Title: Transcription elongation factor (tcea1) in Danio rerio [Q7T3C1]

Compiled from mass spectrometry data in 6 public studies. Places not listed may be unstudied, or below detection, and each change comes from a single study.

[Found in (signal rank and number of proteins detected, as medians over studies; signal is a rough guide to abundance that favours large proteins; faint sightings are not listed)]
embryo  #420 of 1500 (1 study)
sperm  #2000 of 4700 (1 study)
larva  #2500 of 6000 (1 study)
PAC2 cells  #2800 of 6400 (1 study)
larval trunk  #3400 of 5700 (1 study)
liver  #3600 of 5200 (1 study)

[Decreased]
day 28 (late stationary phase) vs day 4 (early exponential phase) [zebrafish PAC2 embryonic cell line cultured cells]: 1.6× (n=3)
day 18 (early stationary phase) vs day 7 (mid-exponential phase) [zebrafish PAC2 embryonic cell line cultured cells]: 1.6× (n=3)